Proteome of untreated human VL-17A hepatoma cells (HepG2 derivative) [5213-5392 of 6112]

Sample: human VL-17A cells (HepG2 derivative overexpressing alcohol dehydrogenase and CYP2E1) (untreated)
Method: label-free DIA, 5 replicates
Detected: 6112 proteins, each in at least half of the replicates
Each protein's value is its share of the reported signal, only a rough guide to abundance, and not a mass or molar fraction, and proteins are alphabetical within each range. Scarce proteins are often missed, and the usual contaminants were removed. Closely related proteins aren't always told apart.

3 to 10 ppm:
ACTR1B; AGAP3; AGPAT5; AKR1D1; ARHGAP35; ARID2; ARMC8; ATG2B; ATRX; AURKB; B4GAT1; BAG5; BET1; BLOC1S6; BST2; C18orf21; C1orf50; CASC3; CCM2; CCZ1B/CCZ1; CD99L2; CDAN1; CDC42BPA; CDK8; CENPA; CKAP2L; CLDN6; CROT; CRTC3.
CTNNAL1; DHX34; DNAJB2; DNAJC13; DOCK5; EAF1; EFL1; ENTPD7; EPB41L5; ERCC6; EVI5; FAF2; FAM107B; FAM210A; FAM234A; FCHO2; FGFR3; FIZ1; FNIP1; GDAP1; GNAQ; GON7; GRAMD4; GSTM3; HACL1; HDDC2; HMGXB3; HOOK2; HSDL1.
IFT74; IL1RN; IL4R; JAG1; KCNAB2; KIAA1191; KMT2C; KNTC1; KXD1; LDB1; LMBRD1; MAFK; MANBA; MAP3K11; MAZ; MED8; METAP1D; MID1IP1; MINK1; MME; MTPAP; MTTP; MYC; MYCBP2; MYO5C; NAA38; NBAS; NFYB; NRCAM.
OCRL; ODR4; OXR1; PABIR1; PALM2AKAP2; PANK2; PDCD2; PET117; PEX11B; PFKFB2; PGS1; PHLDB2; PLCD3; PLEKHO2; POLG; PPP4R3B; PPP6R3; PRKAB2; PRMT1; PRMT7; PRXL2B; PSMB8; PSMG3; PTER; PTPN6; QPCTL; R3HCC1L; RAB32; RAB3A.
RALBP1; RARRES2; RBM41; RBMS2; RCL1; RCOR2; RFT1; RFX5; RIPK1; RNF19A; SAP30; SCAF4; SCYL2; SDC4; SEMA3B; SEMA7A; SLC16A3; SMIM12; SNX11; SOAT1; SPAG5; SPATA18; SPRED2; STARD13; STARD7; STBD1; STK24; SYNE1; SYTL2.
TAF1C; TAP2; TBC1D10A; TCAF1; TIMMDC1; TMEM70; TMEM9B; TMT1A; TNFRSF21; TNS4; TRIAP1; TRIR; TRMT11; TROAP; TRPT1; TYW3; UACA; UBA52; USP33; USP9X; VCAN; WARS2; WDR44; WWP1; WWTR1; ZAP70; ZBTB21; ZFAND3; ZNF189.
ZNF316; ZNF428; ZNF771; ZNF830; ZNRF3; ZZZ3.